C6T8L7 – ATP synthase subunit gamma, mitochondrial in Glycine max

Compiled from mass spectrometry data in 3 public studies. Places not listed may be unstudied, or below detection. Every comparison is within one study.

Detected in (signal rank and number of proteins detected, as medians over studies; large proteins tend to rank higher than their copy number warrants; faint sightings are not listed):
alternative protein food | rank 1300 of 4300 (1 study)
leaf | rank 1700 of 7200 (1 study)
seed | rank 2200 of 3500 (1 study)